**Mus musculus Vacuolar-sorting protein SNF8 (Snf8)**

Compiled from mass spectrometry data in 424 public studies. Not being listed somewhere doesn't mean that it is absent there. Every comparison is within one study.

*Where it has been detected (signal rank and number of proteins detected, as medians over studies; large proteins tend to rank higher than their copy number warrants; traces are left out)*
* spinal cord macrophages	no. 630 of 8400 (1 study)
* Paneth cells	no. 500 of 4600 (1 study)
* Paneth cells (Mus musculus with Salmonella enterica)	no. 510 of 4600 (1 study)
* primary neurons	no. 1300 of 9200 (1 study)
* mini-oocytes	no. 1300 of 6000 (1 study)
* B16-F10 cells	no. 1500 of 7400 (1 study)
* pancreas	no. 1700 of 7400 (2 studies, 1400 to 2000)
* calvarial osteoblasts	no. 1500 of 4800 (1 study)
* liver sinusoidal endothelial cells	no. 1700 of 6500 (1 study)
* splenic red pulp macrophages	no. 1700 of 6400 (1 study)
* Pfa1 cells	no. 1400 of 4100 (1 study)
* pancreatic cancer organoids	no. 1600 of 5100 (1 study)
* reticulocytes	no. 980 of 1900 (1 study)
* Hoxb8-derived macrophages	no. 1600 of 5100 (2 studies, 1500 to 1700)
* bone marrow-derived dendritic cells	no. 1300 of 3200 (1 study)
* BV-2 cells	no. 2000 of 7100 (2 studies, 1600 to 2300)
* gastric epithelial cells	no. 1500 of 4400 (1 study)
* macrophages	no. 1700 of 5500 (2 studies, 1000 to 2500)
* peripheral nerve	no. 1300 of 2900 (1 study)
* cultured microglia	no. 2000 of 7000 (1 study)
* cortex	no. 2000 of 6700 (1 study)
* nucleus pulposus	no. 1600 of 4300 (1 study)
* gonadal adipose tissue	no. 2000 of 6400 (1 study)
* hematopoietic progenitor cells	no. 2100 of 6600 (1 study)
* natural killer cells	no. 1700 of 4600 (2 studies, 1200 to 2200)
* intestine	no. 2300 of 7600 (3 studies, 2100 to 3400)
* CD8+ T cells	no. 2100 of 6700 (11 studies, middle half 1800 to 2800)
* peritoneal exudate cells	no. 1800 of 4700 (1 study)
* leukemia stem cells	no. 2100 of 6100 (2 studies, 1100 to 3000)
* paw skin	no. 2200 of 6900 (2 studies, 2100 to 2300)
* microglia	no. 2100 of 6000 (9 studies, middle half 1700 to 2400)
* NSC-34 cells	no. 2200 of 6300 (1 study)
* MutuDC cells	no. 2200 of 6400 (1 study)
* peritoneal mast cells	no. 1900 of 4700 (1 study)
* large intestine	no. 2400 of 7300 (1 study)
* pluripotent stem cells	no. 2400 of 7000 (1 study)
* kidney tubules	no. 2200 of 6100 (2 studies, 2100 to 2300)
* NCU10K cells	no. 1700 of 3600 (1 study)
* sciatic nerve	no. 2300 of 6400 (5 studies, 1400 to 2600)
* colon epithelial cells	no. 2400 of 7300 (2 studies, 2200 to 2700)
* tenocytes	no. 2300 of 6200 (1 study)
* lung neutrophils	no. 1800 of 4000 (2 studies, 1400 to 2200)
* cortical astrocytes	no. 2300 of 6500 (1 study)
* peritoneal macrophages	no. 2400 of 6800 (1 study)
* Neuro-2a cells	no. 2500 of 7200 (2 studies, 2300 to 2700)
* CD4+ T cells	no. 2500 of 7100 (7 studies, 1200 to 3900)
* brain endothelial cells	no. 2200 of 5500 (3 studies, 2100 to 5100)
* heart left ventricle	no. 2100 of 5000 (3 studies, 1900 to 2800)
* N9 microglia	no. 2400 of 6300 (1 study)
* bone marrow-derived macrophages	no. 2400 of 6200 (8 studies, middle half 2200 to 3100)
* oocytes	no. 2100 of 4800 (2 studies, 260 to 4000)
* bone marrow	no. 2700 of 7600 (2 studies, 2300 to 3100)
* blood myeloid cells	no. 2400 of 6000 (1 study)
* cytotoxic T cells	no. 2500 of 6600 (5 studies, 2400 to 2700)
* subcutaneous white adipose tissue	no. 2600 of 7100 (2 studies, 2100 to 3200)
* stomach	no. 2700 of 7700 (3 studies, 2200 to 3200)
* small cell lung cancer cells	no. 2400 of 5700 (1 study)
* synovial fluid cells	no. 1800 of 3100 (1 study)
* lung fibroblasts	no. 2700 of 7100 (1 study)
* left ventricle	no. 2200 of 4900 (3 studies, 600 to 2400)
* visceral adipose tissue	no. 3000 of 8700 (1 study)
* embryonic fibroblasts	no. 2600 of 6500 (15 studies, middle half 2500 to 3400)
* subcutaneous adipose tissue	no. 3000 of 8700 (1 study)
* right ventricle	no. 2300 of 5000 (2 studies, 2300 to 2400)
* colon	no. 3100 of 8800 (3 studies, 2200 to 3500)
* CGR8 cells	no. 2600 of 6000 (1 study)
* neural stem cells	no. 2600 of 6200 (2 studies, 2000 to 3200)
* mammary tumor cells	no. 1700 of 2700 (1 study)
* brown adipose tissue	no. 2500 of 5300 (6 studies, 1700 to 3600)
* Hepa 1-6 cells	no. 2600 of 6100 (2 studies)
* embryo head	no. 2900 of 7400 (1 study)
* forebrain excitatory neurons	no. 2300 of 4700 (1 study)
* CLU177 cells	no. 2200 of 4100 (1 study)
* marginal zone B cells	no. 2400 of 4900 (1 study)
* splenic marginal zone B cells	no. 2400 of 4900 (1 study)
* small intestine	no. 2700 of 6000 (2 studies, 2400 to 2900)
* left atrium	no. 2500 of 5500 (1 study)
* saliva	no. 1800 of 2700 (1 study)
* T cells	no. 2700 of 6100 (3 studies, 2400 to 3300)
* cortical thymic epithelial cells	no. 1900 of 2900 (1 study)
* hepatocytes	no. 2800 of 6600 (3 studies, 1200 to 4600)
* kidney glomerulus	no. 3200 of 8800 (1 study)
* muscle	no. 2000 of 3500 (1 study)
* soleus muscle	no. 2400 of 4900 (4 studies, 1800 to 3500)
* IMG microglial cells	no. 3100 of 7700 (2 studies, 2800 to 3400)
* cultured hippocampal neurons	no. 2300 of 4400 (1 study)
* lung	no. 2800 of 6500 (12 studies, middle half 2300 to 3200)
* diaphragm	no. 2800 of 6100 (1 study)
* C2C12 cells	no. 2800 of 6100 (2 studies, 2700 to 2800)
* skeletal muscle	no. 2200 of 3800 (7 studies, 1800 to 4600)
* mast cells	no. 2900 of 6600 (1 study)
* skin	no. 2600 of 5500 (2 studies, 1900 to 3400)
* kidney	no. 2700 of 5900 (15 studies, middle half 2000 to 3200)
* gonadal white adipocytes	no. 3100 of 7600 (1 study)
* astrocytes	no. 3000 of 6800 (2 studies, 2200 to 3700)
* liver	no. 2700 of 5400 (52 studies, middle half 2300 to 3100)
* lymph node T cells	no. 3000 of 7000 (1 study)
* B16 cells	no. 2700 of 5600 (1 study)
* cerebellum	no. 2900 of 6600 (5 studies, 1800 to 3900)
* gastrocnemius muscle	no. 2500 of 4700 (2 studies)
* blood progenitor cells	no. 3300 of 8300 (1 study)
* spleen	no. 3200 of 7800 (8 studies, middle half 2500 to 3500)
* heart	no. 2500 of 4600 (19 studies, middle half 2000 to 2700)
* right atrium	no. 2700 of 5500 (1 study)
* immortalized bone marrow-derived macrophages	no. 2700 of 5400 (2 studies, 2000 to 3400)
* T-cell blasts	no. 2400 of 4100 (1 study)
* lung tumor	no. 2800 of 5500 (1 study)
* hippocampal neurons	no. 3200 of 7300 (2 studies, 2100 to 4200)
* Th17 cells	no. 2500 of 4600 (2 studies, 1900 to 3100)
* corpus callosum	no. 2500 of 4500 (1 study)
* retina	no. 2600 of 4800 (7 studies, 1600 to 4300)
* cortical neurons	no. 2900 of 6000 (5 studies, 930 to 3100)
* epididymal white adipose tissue	no. 2800 of 5500 (4 studies, 2100 to 2900)
* thymus	no. 3400 of 7900 (2 studies, 2900 to 3800)
* bone marrow neutrophils	no. 2400 of 4000 (3 studies, 2100 to 2400)
* frontal cortex	no. 2800 of 5400 (2 studies, 2700 to 3000)
* retinal progenitor cells	no. 2700 of 4700 (1 study)
* dorsal root ganglion	no. 3400 of 7900 (3 studies, 2400 to 3700)
* inhibitory forebrain neurons	no. 2400 of 3800 (1 study)
* pancreatic cancer cells	no. 3300 of 7100 (1 study)
* γδT17 cells	no. 3000 of 6100 (1 study)
* NIH-3T3 cells	no. 2700 of 4900 (5 studies, 2200 to 3000)
* preosteoclasts	no. 2900 of 5600 (1 study)
* pancreatic islets	no. 3600 of 8400 (3 studies, 2400 to 3800)
* glomeruli	no. 3900 of 9700 (1 study)
* hepatoma cells	no. 3700 of 8600 (1 study)
* adipose tissue	no. 3200 of 6500 (1 study)
* Ba/F3 cells	no. 2900 of 5300 (2 studies, 2800 to 3000)
* embryonic stem cells	no. 2900 of 5200 (21 studies, middle half 2100 to 3500)
* hippocampus	no. 3000 of 5700 (20 studies, middle half 2600 to 3400)
* Th2 cells	no. 3400 of 7200 (2 studies, 3200 to 3600)
* bEnd.3 cells	no. 2900 of 5300 (2 studies, 2600 to 3300)
* MEF cells	no. 2900 of 5100 (1 study)
* ML-1 cells	no. 3400 of 7000 (1 study)
* LM3 cells	no. 3100 of 5800 (1 study)
* thalamus	no. 3800 of 8800 (1 study)
* brainstem	no. 2900 of 5000 (2 studies, 2100 to 3600)
* Hoxb8 progenitor cells	no. 2800 of 4800 (1 study)
* liver-recruited macrophages	no. 2800 of 4600 (1 study)
* aorta	no. 2800 of 4600 (2 studies, 2800 to 2900)
* gastruloids	no. 2900 of 5000 (1 study)
* reprogrammed hepatocytes	no. 2600 of 3800 (1 study)
* neural retina	no. 3300 of 6200 (2 studies, 2300 to 4300)
* B cells	no. 3500 of 6800 (2 studies, 2800 to 4100)
* spermatogonia	no. 3200 of 5900 (2 studies, 1700 to 4800)
* RAW264.7 cells	no. 3200 of 5700 (2 studies, 3100 to 3400)
* late 1-cell embryo	no. 3100 of 5200 (2 studies, 3000 to 3200)
* activated splenocytes	no. 3000 of 5000 (1 study)
* activated B cells	no. 3800 of 7800 (2 studies, 3700 to 3900)
* LLC cells	no. 3200 of 5500 (1 study)
* spleen B cells	no. 3300 of 5900 (2 studies, 3000 to 3600)
* bone marrow pro/pre-B cells	no. 2800 of 4200 (1 study)
* embryo	no. 3200 of 5400 (2 studies, 3100 to 3300)
* alveolar macrophages	no. 2800 of 4000 (1 study)
* spermatocytes	no. 3700 of 7000 (1 study)
* spinal cord stem cell cultures	no. 3100 of 4900 (1 study)
* intestinal epithelial cells	no. 3700 of 7300 (1 study)
* embryonic cerebral cortex	no. 3500 of 6200 (2 studies, 3000 to 3900)
* brain	no. 3500 of 6100 (19 studies, middle half 2800 to 3800)
* skin fibroblasts	no. 3300 of 5400 (1 study)
* cardiac outflow tract	no. 3500 of 6200 (1 study)
* colon epithelium (Mus musculus with Citrobacter rodentium)	no. 3600 of 6300 (1 study)
* cerebral cortex	no. 3200 of 5000 (7 studies, 2000 to 4500)
* striatum	no. 3500 of 6100 (6 studies, 2800 to 4400)
* head	no. 3500 of 5800 (1 study)
* somites	no. 3900 of 7500 (1 study)
* posterior presomitic mesoderm	no. 3900 of 7400 (1 study)
* bone marrow inflammatory monocytes	no. 3700 of 6700 (1 study)
* prefrontal cortex	no. 3400 of 5600 (4 studies, 2800 to 4200)
* fibroblasts	no. 4100 of 7900 (1 study)
* MII oocytes	no. 3300 of 5200 (2 studies, 3200 to 3500)
* J774A.1 cells	no. 3600 of 5900 (1 study)
* pericytes	no. 3300 of 5000 (1 study)
* immortalized macrophages	no. 3300 of 4900 (1 study)
* anterior presomitic mesoderm	no. 4000 of 7500 (1 study)
* mIMCD-3 cells	no. 3300 of 5100 (2 studies, 3100 to 3500)
* late 2-cell embryo	no. 3400 of 5200 (2 studies, 3300 to 3400)
* neuroblastoma tumor	no. 4300 of 8200 (2 studies)
* BMA3.1A7 cells	no. 3500 of 5500 (1 study)
* thoracic aorta	no. 4300 of 7900 (1 study)
* round spermatids	no. 3800 of 6100 (2 studies, 2800 to 4800)
* C2C12 myotubes	no. 3600 of 5400 (2 studies, 2600 to 4500)
* distal colon	no. 3800 of 6000 (1 study)
* hypothalamus	no. 4000 of 6700 (4 studies, 3100 to 4600)
* proximal colon	no. 3800 of 5900 (1 study)
* glomerulus	no. 4300 of 7200 (2 studies, 2900 to 5600)
* AML cells	no. 3800 of 5600 (1 study)
* ileum	no. 4000 of 6100 (1 study)
* muscle stem cells	no. 3900 of 5900 (2 studies, 3100 to 4700)
* forebrain	no. 4600 of 7600 (1 study)
* forearm bone	no. 4200 of 6400 (1 study)
* testis	no. 4800 of 7800 (4 studies, 3300 to 5300)
* pelvis	no. 4200 of 6100 (1 study)
* ovary	no. 5100 of 7900 (1 study)

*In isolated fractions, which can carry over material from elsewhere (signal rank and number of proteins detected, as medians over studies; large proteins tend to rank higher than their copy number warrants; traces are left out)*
* cortical neuron neurites, neurites	no. 1000 of 4500 (1 study)
* stem cells, chromatin	no. 1000 of 4300 (1 study)
* brain microvessels, microvascular fragments	no. 2000 of 9100 (1 study)
* bone marrow, cytoplasm	no. 2000 of 7300 (1 study)

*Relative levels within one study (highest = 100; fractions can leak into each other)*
* liver 100, lung 85, gonadal adipose tissue 80, subcutaneous white adipose tissue 73, down to skeletal muscle 46
* fractions of neural stem cells: cytosol 100, whole 65, nucleus 27
* fractions of 4T1 cells: small extracellular vesicles 100, large extracellular vesicles 8, 2800 g pellet 7, blebbisomes 6, down to motile vesicles 4

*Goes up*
* mini-gut organoids grown from mouse Lgr5+ intestinal stem cells in Matrigel | differentiated enterocyte-like state (Wnt inhibition with IWP-2) vs crypt-like state (Wnt stimulation with CHIR99021) | 1.6× (n=3)
* mini-gut organoids grown in Matrigel from mouse Lgr5+ intestinal stem cells | differentiated (Wnt inhibition, IWP-2) vs crypt-like (Wnt stimulation, CHIR99021) | 1.6× (n=3)
* mouse kidney medullary (KM) cells | ethanol vs untreated, in wild-type cells | 2.2× (n=3)
* mouse kidney medullary (KM) cells | ethanol vs untreated, in Bbs4 knockout cells | 2.3× (n=3)
* mouse NIH/3T3 fibroblasts | cycloheximide vs control | 1.6× (n=4)
* mouse RAW264.7 macrophage cell line | IFN-γ and LPS (24 h) vs untreated | 3.5× (n=3, technical repeats)

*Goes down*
* EpCAM+ colonic epithelial cells sorted from distal colon of C57BL/6 mice | wild-type C. rodentium-attached cells (6 dpi) vs uninfected | 1.4× (n=3)
* EpCAM+ colonic epithelial cells sorted from distal colon of C57BL/6 mice | CRM12 C. rodentium-attached cells (6 dpi) vs uninfected | 1.4× (n=3)
* intestinal epithelial cells isolated from the colon of mice | wild-type Citrobacter rodentium infection vs uninfected | 1.4× (n=2)
* mouse embryonic fibroblast (MEF) cells | osmotic stress (sucrose 450 mosm/L, 24 h) vs control medium, both mock transfected | 2.6× (n=5)
* mouse embryonic fibroblast (MEF) cells | osmotic stress (sucrose 450 mosm/L, 24 h) vs control medium, both Bpgm knockdown | 2× (n=5)
* RAW264.7-Dox-Cas9 mouse macrophage cells with Cas9 induced by doxycycline | LPS vs untreated, in ROSA control knockout cells | 1.7× (n=3)
* splenic B cells from adult C57BL/6J mice | fluvastatin pre-treatment vs none, both LPS + IL-4 in cholesterol-free medium | 1.5× (n=4)

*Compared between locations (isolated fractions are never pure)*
* extracellular vesicles from mouse 4T1 breast cancer cells | MoVes vs small EVs | 24× lower (n=3)
* extracellular vesicles from mouse 4T1 breast cancer cells | MoVes vs large EVs | 2.6× lower (n=3)
* Mus musculus | isolated brain endothelial cells vs full brain tissue | 2.6× higher (n=4)
* Mus musculus | kidney vs brain | 1.4× higher (n=2)
* Mus musculus | liver vs brain | 1.4× higher (n=2)
* mouse neural stem cells | nucleus vs whole cell input | 2.4× lower (n=4)
* mouse neural stem cells | nucleus vs cytosol | 3.7× lower (n=4)
* Mus musculus T-cell blasts | TIS vs parental cell lysate | 3.8× higher (n=3)
* Mus musculus T-cell blasts | exosomes vs parental cell lysate | 2.5× higher (n=3)
* Mus musculus T-cell blasts | exosomes vs parental cell lysate | 4.2× higher (n=3)